== GH25853p (Dmel\CG10132), Drosophila melanogaster ==

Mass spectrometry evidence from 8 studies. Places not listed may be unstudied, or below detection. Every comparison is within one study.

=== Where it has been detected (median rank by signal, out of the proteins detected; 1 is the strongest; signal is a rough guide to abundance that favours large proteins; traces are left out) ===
- prepupa: rank 570 of 6900 (1 study)
- head: rank 680 of 5300 (3 studies, 580 to 960)
- flight muscle: rank 1300 of 2200 (1 study)

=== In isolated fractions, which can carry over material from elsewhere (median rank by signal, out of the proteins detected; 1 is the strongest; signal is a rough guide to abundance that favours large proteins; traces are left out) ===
- brain, mitochondria: rank 430 of 2000 (1 study)

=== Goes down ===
- indirect flight muscles of adult Drosophila melanogaster | salm knockdown vs wild type | 3.7x (n=2)

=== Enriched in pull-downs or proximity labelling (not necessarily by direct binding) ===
- streptavidin pull-downs of biotinylated proteins from flies with pan-neuronal expression of TurboID-Rab2 | active TurboID-Rab2 Q65L vs inactive TurboID-Rab2 S20N | 3.8x (n=4)

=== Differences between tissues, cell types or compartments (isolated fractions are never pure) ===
- Drosophila melanogaster | jump muscle vs flight muscle | 3.7x lower (n=2)